## SEMA7A – Semaphorin-7A in Homo sapiens (entries 1 to 196 of 392)

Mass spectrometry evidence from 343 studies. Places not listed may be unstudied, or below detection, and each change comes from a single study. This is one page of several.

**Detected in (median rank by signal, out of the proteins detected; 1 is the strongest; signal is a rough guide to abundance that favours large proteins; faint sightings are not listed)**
  vitreous humor; no. 88 of 600 (4 studies, 51 to 180)
  aqueous humor; no. 110 of 740 (6 studies, 75 to 160)
  cerebrospinal fluid; no. 160 of 740 (30 studies, middle half 120 to 240)
  blood; no. 400 of 3400 (1 study)
  granulosa cells; no. 450 of 4000 (4 studies, 230 to 1600)
  infected red blood cells (Plasmodium falciparum with Homo sapiens); no. 340 of 1900 (1 study)
  mesenchymal stem cells; no. 840 of 6900 (2 studies, 450 to 1200)
  adipose-derived stem cells; no. 620 of 3100 (1 study)
  MEG-01 cells; no. 1100 of 7300 (2 studies, 920 to 1200)
  1BR3-hTERT cells; no. 1100 of 7400 (1 study)
  WI-38 cells; no. 710 of 2500 (1 study)
  red blood cells; no. 350 of 550 (1 study)
  amniotic fluid; no. 640 of 1700 (2 studies, 510 to 780)
  HFE145 cells; no. 780 of 2400 (1 study)
  hippocampal graft (Homo sapiens with Mus musculus); no. 1400 of 7600 (1 study)
  bone marrow mesenchymal stem cells; no. 1300 of 5500 (2 studies, 850 to 1700)
  RPE1 cells; no. 1200 of 4600 (3 studies, 1100 to 1300)
  3D bone model; no. 1000 of 3300 (1 study)
  placenta barrier model; no. 1400 of 7000 (1 study)
  skin fibroblasts; no. 1200 of 4500 (5 studies, 350 to 2300)
  myoblasts; no. 1000 of 3400 (1 study)
  osteoblasts; no. 1600 of 7100 (1 study)
  myoblasts (Homo sapiens with Zika virus); no. 1100 of 3300 (1 study)
  mature monocyte-derived dendritic cells (Homo sapiens with human herpesvirus 2); no. 1200 of 3800 (1 study)
  follicular fluid; no. 620 of 980 (1 study)
  SNU-423 cells; no. 1600 of 6600 (1 study)
  RCC4 cells; no. 1600 of 6300 (1 study)
  monocyte-derived mature dendritic cells (Homo sapiens with Human alphaherpesvirus 2); no. 1300 of 3900 (1 study)
  hTERT RPE-1 cells; no. 1800 of 7100 (3 studies, 530 to 2600)
  monocyte-derived mature dendritic cells (Homo sapiens with Human alphaherpesvirus 1); no. 1300 of 3900 (1 study)
  HPB-ALL cells; no. 1300 of 3200 (1 study)
  monocyte-derived mature dendritic cells; no. 1400 of 3900 (1 study)
  TEX cells; no. 1900 of 6800 (1 study)
  bone marrow mesenchymal stromal cells; no. 1700 of 5800 (1 study)
  HFF-1 cells (Homo sapiens with Monkeypox virus); no. 1300 of 3000 (1 study)
  MDA-MB-231-LM2 cells; no. 1700 of 5600 (1 study)
  ARPE-19 cells; no. 2100 of 8300 (1 study)
  T cells; no. 1400 of 3900 (2 studies, 1200 to 1700)
  mature monocyte-derived dendritic cells; no. 1400 of 3800 (1 study)
  white matter; no. 1900 of 6900 (1 study)
  HSB-2 cells; no. 1300 of 3300 (1 study)
  LM2 cells; no. 2000 of 7400 (1 study)
  HPNE cells; no. 1700 of 4900 (1 study)
  SU.86.86 cells; no. 2200 of 7900 (1 study)
  HMy2.C1R cells; no. 2200 of 7700 (1 study)
  mature monocyte-derived dendritic cells (Homo sapiens with human herpesvirus 1); no. 1600 of 3800 (1 study)
  trophoblast stem cells; no. 1700 of 4400 (1 study)
  KBM-7 cells; no. 2300 of 7500 (1 study)
  stratum corneum; no. 1600 of 3500 (1 study)
  LS1034 cells; no. 2400 of 7900 (1 study)
  skeletal muscle fibers; no. 1500 of 3200 (1 study)
  urine; no. 1200 of 2100 (2 studies, 910 to 1500)
  HT-1080 cells; no. 2200 of 6600 (4 studies, 1300 to 3200)
  ovarian tumor; no. 2200 of 6400 (1 study)
  Calu-3 cells (Homo sapiens with Severe acute respiratory syndrome coronavirus 2); no. 2400 of 7400 (3 studies, 1400 to 3500)
  bronchial epithelial cells (Homo sapiens with Severe acute respiratory syndrome coronavirus 2); no. 2100 of 5400 (1 study)
  glioblastoma cells; no. 1500 of 2700 (2 studies, 1400 to 1600)
  kidney tubular epithelial cells; no. 2800 of 9200 (1 study)
  brainstem; no. 1800 of 4000 (1 study)
  prefrontal cortex; no. 2700 of 8500 (1 study)
  bronchial epithelial cells; no. 2200 of 5500 (1 study)
  dermal fibroblasts; no. 2200 of 5700 (7 studies, 1000 to 3200)
  Calu-3 cells; no. 2600 of 7400 (2 studies, 1700 to 3500)
  TIG-3 cells; no. 2400 of 6700 (1 study)
  HEL cells; no. 2200 of 5500 (1 study)
  WPMY-1 cells; no. 1700 of 3100 (1 study)
  brain; no. 2000 of 4500 (4 studies, 1400 to 3200)
  bronchial epithelial cells (Homo sapiens with Severe acute respiratory syndrome-related coronavirus); no. 2200 of 5400 (1 study)
  bone marrow mesenchymal progenitor cells; no. 1800 of 3500 (1 study)
  NCI-H1568 cells; no. 2600 of 7200 (1 study)
  IMR-90 cells; no. 2700 of 7500 (1 study)
  HFFF2 cells (Homo sapiens with Human betaherpesvirus 5); no. 2600 of 6800 (1 study)
  MRC-5 cells; no. 1900 of 3500 (1 study)
  MDA-MB-231 cells; no. 2400 of 5600 (14 studies, middle half 1600 to 4400)
  Hs 578T cells; no. 2400 of 5800 (1 study)
  HFF-1 cells; no. 2100 of 4200 (2 studies, 900 to 3300)
  cardiac fibroblasts; no. 2100 of 3900 (1 study)
  medulloblastoma; no. 2900 of 7200 (1 study)
  fibroblasts; no. 2300 of 4700 (5 studies, 1300 to 3900)
  SCaBER cells; no. 2500 of 5400 (1 study)
  1321N1 cells; no. 3700 of 11000 (1 study)
  PC-3 cells; no. 3000 of 7000 (4 studies, 1600 to 5000)
  THP-1 cells (Homo sapiens with Mycobacterium marinum); no. 2000 of 3100 (1 study)
  induced neurons; no. 3200 of 8000 (2 studies, 2500 to 3900)
  foreskin fibroblasts; no. 2500 of 4900 (2 studies, 1700 to 3400)
  HSMM-C3 cells; no. 2300 of 4100 (1 study)
  embryonic stem cells; no. 3500 of 9000 (1 study)
  meibomian gland carcinoma cells; no. 2300 of 3800 (1 study)
  U-87 MG cells; no. 3300 of 7900 (2 studies, 2000 to 4700)
  U2OS cells; no. 2900 of 5900 (6 studies, 2200 to 6200)
  cancer-associated fibroblasts; no. 3100 of 6400 (1 study)
  Hep3B2.1-7 cells; no. 3100 of 6600 (1 study)
  motor cortex; no. 2100 of 3000 (1 study)
  spleen; no. 2200 of 3200 (1 study)
  RPTEC/TERT1 cells; no. 2500 of 4000 (1 study)
  SK-MEL-147 cells; no. 3600 of 8000 (1 study)
  myotubes; no. 2800 of 4800 (1 study)
  RC-K8 cells; no. 3600 of 7800 (1 study)
  giant cell tumor of bone cells; no. 3500 of 7000 (1 study)
  fibroblasts (Homo sapiens with Human betaherpesvirus 5); no. 3400 of 6900 (1 study)
  Caco-2 cells (Homo sapiens with Severe acute respiratory syndrome coronavirus 2); no. 3600 of 7400 (1 study)
  midbrain organoids; no. 3300 of 6300 (1 study)
  Caco-2 cells; no. 3600 of 7400 (1 study)
  SD-1 cells; no. 3200 of 5700 (1 study)
  GAMG cells; no. 3500 of 6600 (1 study)
  ES-2 cells; no. 3000 of 4800 (1 study)
  substantia nigra; no. 3100 of 5200 (1 study)
  CD4+ T cells; no. 3800 of 7700 (1 study)
  blood platelets; no. 2800 of 4100 (1 study)
  fibroblasts (Homo sapiens with human cytomegalovirus); no. 3500 of 6600 (1 study)
  HFFF-TERT fibroblasts (Homo sapiens with Human betaherpesvirus 5); no. 3700 of 7000 (2 studies, 3300 to 4000)
  proximal tubular epithelial cells; no. 3500 of 6400 (1 study)
  CA1 region of hippocampus; no. 3200 of 5300 (1 study)
  T2 cells; no. 3100 of 4700 (1 study)
  hippocampus; no. 3300 of 5300 (1 study)
  tonsil; no. 3200 of 5000 (1 study)
  HepG2 cells; no. 4200 of 8200 (3 studies, 3400 to 4700)
  KG-1 cells; no. 3600 of 6000 (1 study)
  HFF-1 cells (Homo sapiens with Human betaherpesvirus 5); no. 3300 of 5100 (1 study)
  osteosarcoma cells; no. 3900 of 7100 (1 study)
  cerebral cortex; no. 3600 of 5600 (3 studies, 1600 to 3700)
  soleus muscle; no. 3700 of 5800 (1 study)
  temporal cortex; no. 3600 of 5300 (1 study)
  HPAC cells; no. 3900 of 6100 (1 study)
  mesangial cells; no. 4200 of 6800 (1 study)
  HCT116 cells; no. 5100 of 9600 (2 studies, 3900 to 6200)
  SK-MEL-28 cells; no. 5400 of 11000 (1 study)
  OECM-1 cells; no. 4200 of 6700 (1 study)
  PEO1 cells; no. 4100 of 6300 (1 study)
  embryoid bodies; no. 4500 of 7200 (1 study)
  renal proximal tubular epithelial cells (Homo sapiens with BK polyomavirus); no. 4300 of 6400 (1 study)
  MFM223 and MDA-MB-231 cells; no. 4500 of 6900 (1 study)
  renal proximal tubular epithelial cells; no. 4400 of 6400 (1 study)
  BJ-5ta cells; no. 4500 of 6400 (1 study)
  HMC3 cells; no. 5000 of 8200 (1 study)
  Jurkat cells; no. 4800 of 7300 (2 studies, 4500 to 5000)
  iPSC-derived dopaminergic neurons; no. 5300 of 8800 (1 study)
  induced pluripotent stem cells; no. 4900 of 7200 (1 study)
  iPSC-derived neural cells; no. 5400 of 8300 (1 study)
  iPSC-derived cardiomyocytes; no. 7300 of 11000 (1 study)
  Merkel cell carcinoma xenograft tumor (Homo sapiens with Mus musculus); no. 7200 of 11000 (1 study)
  LS180 cells; no. 7400 of 11000 (1 study)

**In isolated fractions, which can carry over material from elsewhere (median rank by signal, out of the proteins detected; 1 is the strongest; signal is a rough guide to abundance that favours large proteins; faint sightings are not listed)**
  hTERT-RPE1 cells, culture medium; no. 16 of 540 (1 study)
  RPE-1 cells, culture medium; no. 17 of 410 (1 study)
  bone marrow mesenchymal stromal cells, culture medium; no. 80 of 1900 (1 study)
  foreskin fibroblasts, nucleus; no. 130 of 4500 (1 study)
  EBV B lymphoblastoid cells, cell surface; no. 110 of 2700 (1 study)
  WI-26 fibroblasts, culture medium; no. 110 of 2000 (1 study)
  adipose-derived stem cells, culture medium; no. 66 of 700 (1 study)
  cancer-associated fibroblasts, culture medium; no. 170 of 4100 (1 study)
  LS1034 cells, culture medium; no. 200 of 5700 (1 study)
  adipose-derived mesenchymal stem cells, culture medium; no. 46 of 270 (1 study)
  bone marrow mesenchymal stem cells, culture medium; no. 80 of 760 (2 studies, 35 to 120)
  aqueous humor, depleted of abundant proteins; no. 69 of 530 (1 study)
  P493-6 cells, membranes; no. 160 of 2700 (1 study)
  keratinocytes, culture medium; no. 130 of 1600 (1 study)
  endometrial stromal cells, culture medium; no. 83 of 620 (1 study)
  K562 cells, SMA-resistant membranes; no. 92 of 710 (1 study)
  MDA-MB-231 cells, culture medium; no. 190 of 2700 (3 studies, 190 to 360)
  fibroblasts, culture medium; no. 92 of 510 (2 studies, 21 to 160)
  mesenchymal stem cells, culture medium; no. 130 of 950 (1 study)
  THP-1 macrophages, culture medium; no. 150 of 1200 (1 study)
  HBEC3-KT cells, culture medium; no. 91 of 460 (1 study)
  HS-5 cells, culture medium; no. 190 of 1900 (1 study)
  mesenchymal stromal cells, extracellular vesicles; no. 200 of 2200 (1 study)
  red blood cells, membranes; no. 150 of 1100 (1 study)
  cerebrospinal fluid, depleted of abundant proteins; no. 120 of 750 (3 studies, 79 to 140)
  dermal fibroblasts, extracellular matrix; no. 170 of 1400 (1 study)
  ARH-77 cells, cell surface; no. 240 of 2500 (1 study)
  pancreatic stellate cells, culture medium; no. 220 of 2100 (1 study)
  JEG-3 cells, extracellular vesicles; no. 200 of 1600 (1 study)
  JEG-3 cells, extracellular vesicles (Homo sapiens with Zika virus); no. 210 of 1600 (1 study)
  NB-19 cells, culture medium; no. 150 of 750 (1 study)
  PANC-1 cells, culture medium; no. 200 of 1400 (2 studies, 160 to 240)
  RPE-1 cells, cell-derived extracellular matrix; no. 190 of 1200 (1 study)
  Capan-2 cells, culture medium; no. 140 of 560 (1 study)
  HF-TERT fibroblasts, cell surface (Homo sapiens with human cytomegalovirus); no. 240 of 1700 (1 study)
  H1975 cells, culture medium; no. 150 of 640 (1 study)
  SW1573 cells, culture medium; no. 190 of 970 (1 study)
  N/TERT keratinocytes, culture medium; no. 160 of 740 (1 study)
  Kelly cells, culture medium; no. 160 of 690 (1 study)
  cerebrospinal fluid, extracellular vesicles; no. 220 of 1300 (1 study)
  cerebrospinal fluid, bead-enriched fraction; no. 190 of 880 (1 study)
  ASC52telo cells, extracellular vesicles; no. 400 of 3700 (1 study)
  Jurkat cells, SMA-resistant membranes; no. 260 of 1500 (1 study)
  lung cancer cell lines, culture medium; no. 440 of 4100 (1 study)
  dental pulp stem cells, culture medium; no. 330 of 2300 (1 study)
  adipose-derived mesenchymal stromal cells, culture medium; no. 200 of 880 (3 studies, 68 to 240)
  myotubes, culture medium; no. 360 of 2500 (1 study)
  plasma cells, cell surface; no. 430 of 3500 (1 study)
  fibroblasts, mitochondria; no. 370 of 2300 (1 study)
  colorectal cancer cell lines, culture medium; no. 510 of 4100 (1 study)
  HNSCC cell lines, culture medium; no. 450 of 3000 (1 study)
  SW480 cells, culture medium; no. 590 of 5100 (1 study)
  HCC4011 cells, culture medium; no. 250 of 850 (1 study)
  HBEC34-KT cells, culture medium; no. 330 of 1400 (1 study)